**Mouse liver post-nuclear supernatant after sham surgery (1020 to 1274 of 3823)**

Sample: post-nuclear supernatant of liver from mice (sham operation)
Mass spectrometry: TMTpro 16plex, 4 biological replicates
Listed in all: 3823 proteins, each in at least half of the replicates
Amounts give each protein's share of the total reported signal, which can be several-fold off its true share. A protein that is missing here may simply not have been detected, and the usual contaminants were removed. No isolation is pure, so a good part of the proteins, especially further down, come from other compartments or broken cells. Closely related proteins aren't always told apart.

| gene | accession | protein name | amount (%) | usual location |
| --- | --- | --- | --- | --- |
| Sntb1 | Q99L88 | Beta-1-syntrophin | 0.022 | cell membrane and sarcolemma |
| Idh2 | P54071 | Isocitrate dehydrogenase [NADP], mitochondrial | 0.022 | mitochondrion |
| Pygb | Q8CI94 | Glycogen phosphorylase, brain form | 0.021 |  |
| Fabp4 | P04117 | Fatty acid-binding protein, adipocyte | 0.021 | cytoplasm and nucleus |
| Vapb | Q9QY76 | Vesicle-associated membrane protein-associated protein B | 0.021 | endoplasmic reticulum |
| Cacybp | Q9CXW3 | Calcyclin-binding protein | 0.021 | nucleus and cytoplasm |
| Nsun2 | Q1HFZ0 | RNA cytosine C(5)-methyltransferase NSUN2 | 0.021 | nucleus and nucleolus |
| Ddx42 | Q810A7 | ATP-dependent RNA helicase DDX42 | 0.021 | cytoplasm and nucleus |
| Pir | Q9D711 | Pirin | 0.021 | nucleus and cytoplasm |
| Ddx3y | Q62095 | ATP-dependent RNA helicase DDX3Y | 0.021 | cytoplasm and nucleus |
| Rab18 | P35293 | Ras-related protein Rab-18 | 0.021 | endoplasmic reticulum and Golgi |
| Stab2 | Q8R4U0 | Stabilin-2 | 0.021 | cytoplasm and cell membrane |
| Urod | P70697 | Uroporphyrinogen decarboxylase | 0.021 | cytoplasm and cytosol |
| Tbcel | Q8C5W3 | Tubulin-specific chaperone cofactor E-like protein | 0.021 | cytoplasm and cytoskeleton |
| Gripap1 | Q8VD04 | GRIP1-associated protein 1 | 0.021 | early endosome membrane and recycling endosome membrane |
| Gcc2 | Q8CHG3 | GRIP and coiled-coil domain-containing protein 2 | 0.021 | cytoplasm and Golgi |
| Fermt2 | Q8CIB5 | Fermitin family homolog 2 | 0.021 | cytoplasm and cell cortex |
| Sdha | Q8K2B3 | Succinate dehydrogenase [ubiquinone] flavoprotein subunit, mitochondrial | 0.021 | mitochondrion |
| Ube2l3 | P68037 | Ubiquitin-conjugating enzyme E2 L3 | 0.021 | nucleus and cytoplasm |
| Sf3b3 | Q921M3 | Splicing factor 3B subunit 3 | 0.021 | nucleus |
| Ppp1r12a | Q9DBR7 | Protein phosphatase 1 regulatory subunit 12A | 0.021 | cytoplasm and cytoskeleton |
| Vcpip1 | Q8CDG3 | Deubiquitinating protein VCPIP1 | 0.021 | nucleus and cytoplasm |
| Sart3 | Q9JLI8 | Spliceosome associated factor 3, U4/U6 recycling protein | 0.021 | nucleus and nucleoplasm |
| Atxn2l | Q7TQH0 | Ataxin-2-like protein | 0.021 | membrane and cytoplasm |
| C6 | E9Q6D8 | Complement component C6 | 0.021 | secreted and target cell membrane |
| Npepl1 | Q6NSR8 | Probable aminopeptidase NPEPL1 | 0.021 |  |
| Kif1b | Q60575 | Kinesin-like protein KIF1B | 0.021 | cytoplasm and cytoskeleton |
| Fkbp5 | Q64378 | Peptidyl-prolyl cis-trans isomerase FKBP5 | 0.021 | cytoplasm and nucleus |
| Pon1 | P52430 | Serum paraoxonase/arylesterase 1 | 0.021 | secreted and extracellular space |
| Cyp2j5 | O54749 | Cytochrome P450 2J5 | 0.021 | endoplasmic reticulum and microsome membrane |
| Dsp | E9Q557 | Desmoplakin | 0.021 | cell junction and desmosome |
| Sf3b1 | Q99NB9 | Splicing factor 3B subunit 1 | 0.021 | nucleus |
| Srrm2 | Q8BTI8 | Serine/arginine repetitive matrix protein 2 | 0.021 | nucleus |
| Cfhr4 | E9Q8B5 | Complement factor H-related 4 | 0.021 |  |
| Dstn | Q9R0P5 | Destrin | 0.021 |  |
| Ccar2 | Q8VDP4 | Cell cycle and apoptosis regulator protein 2 | 0.021 | nucleus and cytoplasm |
| Gapdh | P16858 | Glyceraldehyde-3-phosphate dehydrogenase | 0.021 | cytoplasm and cytosol |
| Golga4 | Q91VW5 | Golgin subfamily A member 4 | 0.021 | cytoplasm and Golgi |
| Ywhah | P68510 | 14-3-3 protein eta | 0.021 | cytoplasm |
| Son | Q9QX47 | Protein SON | 0.021 | nucleus |
| Cul3 | Q9JLV5 | Cullin-3 | 0.021 | nucleus and Golgi |
| Hacd2 | Q9D3B1 | Very-long-chain (3R)-3-hydroxyacyl-CoA dehydratase 2 | 0.021 | endoplasmic reticulum |
| Igbp1 | Q61249 | Immunoglobulin-binding protein 1 | 0.021 | cytoplasm |
| Ifih1 | Q8R5F7 | Interferon-induced helicase C domain-containing protein 1 | 0.021 | cytoplasm and nucleus |
| Gstm2 | P15626 | Glutathione S-transferase Mu 2 | 0.021 | cytoplasm |
| Taf15 | Q8BQ46 | TAF15 RNA polymerase II, TATA box binding protein (TBP)-associated factor | 0.021 |  |
| U2af1 | Q9D883 | Splicing factor U2AF 35 kDa subunit | 0.021 | nucleus |
| Myo1e | E9Q634 | Unconventional myosin-Ie | 0.021 | cytoplasm and cell junction |
| Helz2 | E9QAM5 | 3'-5' exoribonuclease HELZ2 | 0.021 | cytoplasm |
| Csnk2a1 | Q60737 | Casein kinase II subunit alpha | 0.021 | nucleus |
| Ddx23 | D3Z0M9 | RNA helicase | 0.02 |  |
| Hsd17b13 | Q8VCR2 | 17-beta-hydroxysteroid dehydrogenase 13 | 0.02 | lipid droplet and endoplasmic reticulum |
| Nmt1 | O70310 | Glycylpeptide N-tetradecanoyltransferase 1 | 0.02 | cytoplasm and cytosol |
| Tpmt | O55060 | Thiopurine S-methyltransferase | 0.02 | cytoplasm |
| Acadvl | P50544 | Very long-chain specific acyl-CoA dehydrogenase, mitochondrial | 0.02 | mitochondrion |
| Hmgn5 | Q9JL35 | High mobility group nucleosome-binding domain-containing protein 5 | 0.02 | nucleus |
| Tymp | Q99N42 | Thymidine phosphorylase | 0.02 |  |
| Mlec | Q6ZQI3 | Malectin | 0.02 | endoplasmic reticulum |
| Prps1 | Q9D7G0 | Ribose-phosphate pyrophosphokinase 1 | 0.02 |  |
| Dync1li1 | Q8R1Q8 | Cytoplasmic dynein 1 light intermediate chain 1 | 0.02 | cytoplasm and chromosome |
| Arfgef2 | A2A5R2 | Brefeldin A-inhibited guanine nucleotide-exchange protein 2 | 0.02 | cytoplasm and membrane |
| Nufip2 | Q5F2E7 | FMR1-interacting protein NUFIP2 | 0.02 | nucleus and cytoplasm |
| Ugt3a2 | Q8JZZ0 | UDP-glucuronosyltransferase 3A2 | 0.02 | membrane |
| Hook2 | Q7TMK6 | Protein Hook homolog 2 | 0.02 | cytoplasm and cytoskeleton |
| Trip11 | E9Q512 | Thyroid hormone receptor interactor 11 | 0.02 |  |
| Pecr | Q99MZ7 | Peroxisomal trans-2-enoyl-CoA reductase | 0.02 | peroxisome |
| Rbm39 | Q8VH51 | RNA-binding protein 39 | 0.02 | nucleus |
| Pacsin3 | Q99JB8 | Protein kinase C and casein kinase II substrate protein 3 | 0.02 | cytoplasm and cell membrane |
| Gusb | P12265 | Beta-glucuronidase | 0.02 | lysosome and endoplasmic reticulum |
| Dcps | Q9DAR7 | m7GpppX diphosphatase | 0.02 | cytoplasm and nucleus |
| Hibch | Q8QZS1 | 3-hydroxyisobutyryl-CoA hydrolase, mitochondrial | 0.02 | mitochondrion |
| Nans | Q99J77 | N-acetylneuraminate-9-phosphate synthase | 0.02 | cytoplasm |
| Akr1b1 | P45376 | Aldo-keto reductase family 1 member B1 | 0.02 | cytoplasm |
| Dek | Q7TNV0 | Protein DEK | 0.02 | nucleus |
| Cdc42 | P60766 | Cell division control protein 42 homolog | 0.02 | cell membrane and midbody |
| Myl12b | Q3THE2 | Myosin regulatory light chain 12B | 0.02 |  |
| Flii | Q9JJ28 | Protein flightless-1 homolog | 0.02 | nucleus and cytoplasm |
| Pcyt1a | P49586 | Choline-phosphate cytidylyltransferase A | 0.02 | cytoplasm and cytosol |
| Retsat | Q64FW2 | All-trans-retinol 13,14-reductase | 0.02 | endoplasmic reticulum |
| Smarca5 | Q91ZW3 | SWI/SNF-related matrix-associated actin-dependent regulator of chromatin subfamily A member 5 | 0.02 | nucleus and chromosome |
| Usp47 | Q8BY87 | Ubiquitin carboxyl-terminal hydrolase 47 | 0.02 | cytoplasm |
| Tjp1 | P39447 | Tight junction protein 1 | 0.02 | cell membrane and cell junction |
| Slco1a1 | Q9QXZ6 | Solute carrier organic anion transporter family member 1A1 | 0.02 | basolateral cell membrane |
| Nmi | O35309 | N-myc-interactor | 0.02 | cytoplasm and nucleus |
| Fads1 | Q920L1 | Acyl-CoA (8-3)-desaturase | 0.02 | endoplasmic reticulum and mitochondrion |
| Snw1 | Q9CSN1 | SNW domain-containing protein 1 | 0.02 | nucleus |
| Usp15 | Q8R5H1 | Ubiquitin carboxyl-terminal hydrolase 15 | 0.02 | cytoplasm and nucleus |
| Txlna | Q6PAM1 | Alpha-taxilin | 0.02 |  |
| Ube2n | P61089 | Ubiquitin-conjugating enzyme E2 N | 0.02 | nucleus and cytoplasm |
| Palmd | Q9JHU2 | Palmdelphin | 0.02 | cytoplasm and cell projection |
| Srm | Q64674 | Spermidine synthase | 0.02 |  |
| Ecpas | Q6PDI5 | Proteasome adapter and scaffold protein ECM29 | 0.02 | endoplasmic reticulum and endosome |
| Ruvbl2 | Q9WTM5 | RuvB-like 2 | 0.02 | nucleus and nucleoplasm |
| Prpf6 | Q91YR7 | Pre-mRNA-processing factor 6 | 0.02 | nucleus and nucleoplasm |
| Nrdc | Q8BHG1 | Nardilysin | 0.02 | mitochondrion and cell projection |
| Itsn1 | Q9Z0R4 | Intersectin-1 | 0.02 | endomembrane system and synapse |
| Rbm25 | B2RY56 | RNA-binding protein 25 | 0.02 | nucleus and cytoplasm |
| Pgls | Q9CQ60 | 6-phosphogluconolactonase | 0.02 | cytoplasm |
| Afm | O89020 | Afamin | 0.02 | secreted |
| Prpf4 | Q9DAW6 | U4/U6 small nuclear ribonucleoprotein Prp4 | 0.02 | nucleus |
| Mtarc2 | Q922Q1 | Mitochondrial amidoxime reducing component 2 | 0.019 | mitochondrion and peroxisome |
| Fth1 | P09528 | Ferritin heavy chain | 0.019 | cytoplasm and cytoplasmic vesicle |
| Ranbp2 | Q9ERU9 | E3 SUMO-protein ligase RanBP2 | 0.019 | nucleus and nuclear pore complex |
| Cul4b | A2A432 | Cullin-4B | 0.019 | cytoplasm and nucleus |
| Srsf7 | Q8BL97 | Serine/arginine-rich splicing factor 7 | 0.019 | nucleus and cytoplasm |
| Uap1 | Q91YN5 | UDP-N-acetylhexosamine pyrophosphorylase | 0.019 | cytoplasm and cytosol |
| Prxl2a | Q9CYH2 | Peroxiredoxin-like 2A | 0.019 | cytoplasm and secreted |
| Puf60 | Q3UEB3 | Poly(U)-binding-splicing factor PUF60 | 0.019 | nucleus |
| Nat2 | P50295 | Arylamine N-acetyltransferase 2 | 0.019 | cytoplasm |
| Safb | D3YXK2 | Scaffold attachment factor B1 | 0.019 | nucleus |
| Atg7 | Q9D906 | Ubiquitin-like modifier-activating enzyme ATG7 | 0.019 | cytoplasm and preautophagosomal structure |
| Iqgap1 | Q9JKF1 | Ras GTPase-activating-like protein IQGAP1 | 0.019 | cell membrane and nucleus |
| Tmem205 | Q91XE8 | Transmembrane protein 205 | 0.019 | membrane |
| Hebp1 | Q9R257 | Heme-binding protein 1 | 0.019 | cytoplasm |
| Scfd1 | Q8BRF7 | Sec1 family domain-containing protein 1 | 0.019 | cytoplasm and endoplasmic reticulum |
| Strap | Q9Z1Z2 | Serine-threonine kinase receptor-associated protein | 0.019 | cytoplasm and nucleus |
| Dtx3l | Q3UIR3 | E3 ubiquitin-protein ligase DTX3L | 0.019 | cytoplasm and nucleus |
| Smarcc2 | Q6PDG5 | SWI/SNF complex subunit SMARCC2 | 0.019 | nucleus |
| Suox | Q8R086 | Sulfite oxidase, mitochondrial | 0.019 | mitochondrion |
| Dcaf8 | Q8N7N5 | DDB1- and CUL4-associated factor 8 | 0.019 | nucleus and cytoplasm |
| Trim25 | Q61510 | E3 ubiquitin/ISG15 ligase TRIM25 | 0.019 | cytoplasm and stress granule |
| Elavl1 | P70372 | ELAV-like protein 1 | 0.019 | cytoplasm and nucleus |
| Ppip5k2 | Q6ZQB6 | Inositol hexakisphosphate and diphosphoinositol-pentakisphosphate kinase 2 | 0.019 | cytoplasm and cytosol |
| Etnk2 | A7MCT6 | Ethanolamine kinase 2 | 0.019 |  |
| Hmgcs1 | Q8JZK9 | Hydroxymethylglutaryl-CoA synthase, cytoplasmic | 0.019 | cytoplasm |
| Gsdmd | Q9D8T2 | Gasdermin-D | 0.019 | cytoplasm and cytosol |
| Enpep | P16406 | Glutamyl aminopeptidase | 0.019 | cell membrane |
| Ccdc25 | Q78PG9 | Coiled-coil domain-containing protein 25 | 0.019 | cell membrane and endomembrane system |
| Edf1 | Q9JMG1 | Endothelial differentiation-related factor 1 | 0.019 | cytoplasm and nucleus |
| Arpc2 | Q9CVB6 | Actin-related protein 2/3 complex subunit 2 | 0.019 | cytoplasm and cytoskeleton |
| Rps5 | P97461 | Small ribosomal subunit protein uS7 | 0.019 | cytoplasm and nucleus |
| Zzef1 | Q5SSH7 | Zinc finger ZZ-type and EF-hand domain-containing protein 1 | 0.019 |  |
| Snx1 | Q9WV80 | Sorting nexin-1 | 0.019 | endosome membrane and Golgi |
| U2af2 | P26369 | Splicing factor U2AF 65 kDa subunit | 0.019 | nucleus |
| Agxt | O35423 | Alanine--glyoxylate aminotransferase | 0.019 | peroxisome and mitochondrion |
| Golga3 | P55937 | Golgin subfamily A member 3 | 0.019 | cytoplasm and Golgi |
| Parp3 | Q3ULW8 | Protein mono-ADP-ribosyltransferase PARP3 | 0.019 | nucleus and chromosome |
| Alyref | O08583 | THO complex subunit 4 | 0.019 | nucleus and cytoplasm |
| Tcea1 | P10711 | Transcription elongation factor A protein 1 | 0.019 | nucleus |
| Blmh | Q8R016 | Bleomycin hydrolase | 0.019 | cytoplasm and cytoplasmic granule |
| Iah1 | Q9DB29 | Isoamyl acetate-hydrolyzing esterase 1 homolog | 0.019 |  |
| Pak2 | Q8CIN4 | Serine/threonine-protein kinase PAK 2 | 0.019 | cytoplasm and nucleus |
| Optn | Q8K3K8 | Optineurin | 0.019 | cytoplasm and perinuclear region |
| Rps27 | Q6ZWU9 | Small ribosomal subunit protein eS27 | 0.019 | cytoplasm and nucleus |
| Aifm1 | Q9Z0X1 | Apoptosis-inducing factor 1, mitochondrial | 0.019 | mitochondrion and cytoplasm |
| Ccdc124 | Q9D8X2 | Coiled-coil domain-containing protein 124 | 0.019 | cytoplasm and cytoskeleton |
| Tut7 | Q5BLK4 | Terminal uridylyltransferase 7 | 0.019 | cytoplasm |
| Ppp1r21 | Q3TDD9 | Protein phosphatase 1 regulatory subunit 21 | 0.019 | early endosome |
| Gpt2 | Q8BGT5 | Alanine aminotransferase 2 | 0.019 |  |
| Ezr | P26040 | Ezrin | 0.019 | apical cell membrane and cell projection |
| Mug2 | P28666 | Murinoglobulin-2 | 0.019 | secreted |
| Stat5b | P42232 | Signal transducer and activator of transcription 5B | 0.019 | cytoplasm and nucleus |
| Uqcrc1 | Q9CZ13 | Cytochrome b-c1 complex subunit 1, mitochondrial | 0.019 | mitochondrion |
| Ces1c | P23953 | Carboxylesterase 1C | 0.018 | endoplasmic reticulum |
| Eml4 | Q3UMY5 | Echinoderm microtubule-associated protein-like 4 | 0.018 | cytoplasm and cytoskeleton |
| Uqcrc2 | Q9DB77 | Cytochrome b-c1 complex subunit 2, mitochondrial | 0.018 | mitochondrion |
| Clint1 | Q99KN9 | Clathrin interactor 1 | 0.018 | cytoplasm and perinuclear region |
| Ufc1 | Q9CR09 | Ubiquitin-fold modifier-conjugating enzyme 1 | 0.018 |  |
| Sec16b | Q91XT4 | Protein transport protein Sec16B | 0.018 | endoplasmic reticulum and Golgi |
| Man2a1 | P27046 | Alpha-mannosidase 2 | 0.018 | Golgi |
| Mrc1 | Q61830 | Macrophage mannose receptor 1 | 0.018 | endosome membrane and cell membrane |
| Myl6 | Q60605 | Myosin light polypeptide 6 | 0.018 |  |
| Ap1m1 | P35585 | AP-1 complex subunit mu-1 | 0.018 | Golgi and cytoplasmic vesicle |
| Hprt1 | P00493 | Hypoxanthine-guanine phosphoribosyltransferase | 0.018 | cytoplasm |
| Mgll | O35678 | Monoglyceride lipase | 0.018 | cytoplasm and cytosol |
| Erap1 | Q9EQH2 | Endoplasmic reticulum aminopeptidase 1 | 0.018 | endoplasmic reticulum |
| Adh4 | Q9QYY9 | All-trans-retinol dehydrogenase [NAD(+)] ADH4 | 0.018 | cytoplasm |
| Pdxk | Q8K183 | Pyridoxal kinase | 0.018 | cytoplasm and cytosol |
| Ak3 | Q9WTP7 | GTP:AMP phosphotransferase AK3, mitochondrial | 0.018 | mitochondrion |
| Plcg1 | Q62077 | 1-phosphatidylinositol 4,5-bisphosphate phosphodiesterase gamma-1 | 0.018 | cell projection and lamellipodium |
| Sec13 | Q9D1M0 | Protein SEC13 homolog | 0.018 | cytoplasmic vesicle and copii-coated vesicle membrane |
| Cops2 | P61202 | COP9 signalosome complex subunit 2 | 0.018 | cytoplasm and nucleus |
| Rigi | Q6Q899 | Antiviral innate immune response receptor RIG-I | 0.018 | cytoplasm and cell projection |
| Hmgcl | P38060 | Hydroxymethylglutaryl-CoA lyase, mitochondrial | 0.018 | mitochondrion and peroxisome |
| Ltf | P08071 | Lactotransferrin | 0.018 | secreted and cytoplasmic granule |
| Col14a1 | Q80X19 | Collagen alpha-1(XIV) chain | 0.018 | secreted and extracellular space |
| Pycr3 | Q9DCC4 | Pyrroline-5-carboxylate reductase 3 | 0.018 | cytoplasm |
| Acta2 | P62737 | Actin, aortic smooth muscle | 0.018 | cytoplasm and cytoskeleton |
| Acadl | P51174 | Long-chain specific acyl-CoA dehydrogenase, mitochondrial | 0.018 | mitochondrion |
| Casp8 | O89110 | Caspase-8 | 0.018 | cytoplasm and nucleus |
| Arpc5 | Q9CPW4 | Actin-related protein 2/3 complex subunit 5 | 0.018 | cytoplasm and cytoskeleton |
| Wasf2 | Q8BH43 | Actin-binding protein WASF2 | 0.018 | cytoplasm and cytoskeleton |
| Rnf213 | E9Q555 | E3 ubiquitin-protein ligase RNF213 | 0.018 | cytoplasm and cytosol |
| Vps4b | P46467 | Vacuolar protein sorting-associated protein 4B | 0.018 | late endosome membrane |
| Pcnp | Q6P8I4 | PEST proteolytic signal-containing nuclear protein | 0.018 | nucleus |
| Suclg1 | Q9WUM5 | Succinate--CoA ligase [ADP/GDP-forming] subunit alpha, mitochondrial | 0.018 | mitochondrion |
| Arf6 | P62331 | ADP-ribosylation factor 6 | 0.018 | cytoplasm and cytosol |
| Naxd | Q9CZ42 | ATP-dependent (S)-NAD(P)H-hydrate dehydratase | 0.018 | mitochondrion |
| Hdgfl2 | Q3UMU9 | Hepatoma-derived growth factor-related protein 2 | 0.018 | cytoplasm and nucleus |
| Nudt12 | Q9DCN1 | NAD-capped RNA hydrolase NUDT12 | 0.018 | cytoplasm and peroxisome |
| Sf1 | Q64213 | Splicing factor 1 | 0.018 | nucleus |
| Myg1 | Q9JK81 | MYG1 exonuclease | 0.018 | nucleus and nucleoplasm |
| Gstm7 | Q80W21 | Glutathione S-transferase Mu 7 | 0.018 | cytoplasm |
| Dbt | P53395 | Lipoamide acyltransferase component of branched-chain alpha-keto acid dehydrogenase complex, mitochondrial | 0.018 | mitochondrion |
| Atp1b1 | P14094 | Sodium/potassium-transporting ATPase subunit beta-1 | 0.018 | cell membrane and apical cell membrane |
| Mtrex | Q9CZU3 | Exosome RNA helicase MTR4 | 0.018 | nucleus and nucleoplasm |
| Ctsa | P16675 | Lysosomal protective protein | 0.018 | lysosome |
| Rps21 | Q9CQR2 | Small ribosomal subunit protein eS21 | 0.018 | cytoplasm and cytosol |
| Cdk5 | P49615 | Cyclin-dependent kinase 5 | 0.018 | nucleus and cytoplasm |
| Chmp1b1 | Q99LU0 | Charged multivesicular body protein 1B1 | 0.018 | cytoplasm and cytosol |
| Golga2 | Q921M4 | Golgin subfamily A member 2 | 0.018 | Golgi and endoplasmic reticulum |
| Fkbp8 | O35465 | Peptidyl-prolyl cis-trans isomerase FKBP8 | 0.018 | mitochondrion |
| Larp4 | Q8BWW4 | La-related protein 4 | 0.018 | cytoplasm and stress granule |
| Apoh | Q01339 | Beta-2-glycoprotein 1 | 0.018 | secreted |
| Tra2b | P62996 | Transformer-2 protein homolog beta | 0.018 | nucleus |
| Nucb1 | Q02819 | Nucleobindin-1 | 0.018 | Golgi and cytoplasm |
| Rbm10 | Q99KG3 | RNA-binding protein 10 | 0.018 | nucleus |
| Acox2 | Q9QXD1 | Peroxisomal acyl-coenzyme A oxidase 2 | 0.018 | peroxisome |
| Mbnl1 | Q9JKP5 | Muscleblind-like protein 1 | 0.018 | nucleus and cytoplasm |
| Picalm | Q7M6Y3 | Phosphatidylinositol-binding clathrin assembly protein | 0.018 | cell membrane and membrane |
| Ankrd17 | Q99NH0 | Ankyrin repeat domain-containing protein 17 | 0.017 | cytoplasm and nucleus |
| Phyhd1 | Q9DB26 | Phytanoyl-CoA dioxygenase domain-containing protein 1 | 0.017 |  |
| Hnrnpa1 | P49312 | Heterogeneous nuclear ribonucleoprotein A1 | 0.017 | nucleus and cytoplasm |
| Sult1d1 | Q3UZZ6 | Sulfotransferase 1 family member D1 | 0.017 | cytoplasm |
| Cdv3 | Q4VAA2 | Protein CDV3 | 0.017 | cytoplasm |
| Ubfd1 | Q78JW9 | Ubiquitin domain-containing protein UBFD1 | 0.017 |  |
| Tubb3 | Q9ERD7 | Tubulin beta-3 chain | 0.017 | cytoplasm and cytoskeleton |
| Gaa | P70699 | Lysosomal alpha-glucosidase | 0.017 | lysosome |
| Nsf | P46460 | Vesicle-fusing ATPase | 0.017 | cytoplasm |
| Cpq | Q9WVJ3 | Carboxypeptidase Q | 0.017 | endoplasmic reticulum and Golgi |
| Bag6 | Q9Z1R2 | Large proline-rich protein BAG6 | 0.017 | cytoplasm and cytosol |
| Arhgef12 | Q8R4H2 | Rho guanine nucleotide exchange factor 12 | 0.017 | cytoplasm and membrane |
| Crk | Q64010 | Adapter molecule crk | 0.017 | cytoplasm and cell membrane |
| Ppcs | Q8VDG5 | Phosphopantothenate--cysteine ligase | 0.017 |  |
| Rab10 | P61027 | Ras-related protein Rab-10 | 0.017 | cytoplasmic vesicle membrane and Golgi |
| Psmd8 | Q9CX56 | 26S proteasome non-ATPase regulatory subunit 8 | 0.017 |  |
| Cs | Q9CZU6 | Citrate synthase, mitochondrial | 0.017 | mitochondrion |
| Tnpo1 | Q8BFY9 | Transportin-1 | 0.017 | cytoplasm and nucleus |
| Mapre1 | Q61166 | Microtubule-associated protein RP/EB family member 1 | 0.017 | cytoplasm and cytoskeleton |
| Oat | P29758 | Ornithine aminotransferase, mitochondrial | 0.017 | mitochondrion |
| Napa | Q9DB05 | Alpha-soluble NSF attachment protein | 0.017 | cell membrane |
| Capn1 | O35350 | Calpain-1 catalytic subunit | 0.017 | cytoplasm and cell membrane |
| Golim4 | Q8BXA1 | Golgi integral membrane protein 4 | 0.017 | Golgi and endosome membrane |
| Ces2c | Q91WG0 | Acylcarnitine hydrolase | 0.017 | microsome and endoplasmic reticulum |
| Srpra | Q9DBG7 | Signal recognition particle receptor subunit alpha | 0.017 | endoplasmic reticulum |
| Txn | P10639 | Thioredoxin | 0.017 | nucleus and cytoplasm |
| H2-K1 | P01901 | H-2 class I histocompatibility antigen, K-B alpha chain | 0.017 | membrane |
| Abcf3 | Q8K268 | ATP-binding cassette sub-family F member 3 | 0.017 |  |
| Atl3 | Q91YH5 | Atlastin-3 | 0.017 | endoplasmic reticulum |
| QNG1 | G3X8U3 | Queuosine 5'-phosphate N-glycosylase/hydrolase | 0.017 |  |
| Lrpap1 | P55302 | Alpha-2-macroglobulin receptor-associated protein | 0.017 | rough endoplasmic reticulum lumen and endoplasmic reticulum |
| Larp4b | Q6A0A2 | La-related protein 4B | 0.017 | cytoplasm and cytosol |
| Exoc7 | O35250 | Exocyst complex component 7 | 0.017 | cytoplasm and cytosol |
| Hnrnpr | Q8VHM5 | Heterogeneous nuclear ribonucleoprotein R | 0.017 |  |
| Echdc1 | Q9D9V3 | Ethylmalonyl-CoA decarboxylase | 0.017 | cytoplasm and cytosol |
| Uba7 | Q9DBK7 | Ubiquitin-like modifier-activating enzyme 7 | 0.017 | cytoplasm and nucleus |
| Dhcr24 | Q8VCH6 | Delta(24)-sterol reductase | 0.017 | endoplasmic reticulum and Golgi |
| Psmb3 | Q9R1P1 | Proteasome subunit beta type-3 | 0.017 | cytoplasm and nucleus |
| Prpf8 | Q99PV0 | Pre-mRNA-processing-splicing factor 8 | 0.017 | nucleus |
| Ppp2r2a | Q6P1F6 | Serine/threonine-protein phosphatase 2A 55 kDa regulatory subunit B alpha isoform | 0.017 |  |
| Lgals9 | O08573 | Galectin-9 | 0.017 | cytoplasm and nucleus |
| Selenoo | Q9DBC0 | Protein adenylyltransferase SelO, mitochondrial | 0.017 | mitochondrion |
| Ado | Q6PDY2 | 2-aminoethanethiol dioxygenase | 0.017 |  |
| Rab6a | P35279 | Ras-related protein Rab-6A | 0.017 | Golgi and cytoplasmic vesicle |
| Ube2m | P61082 | NEDD8-conjugating enzyme Ubc12 | 0.017 |  |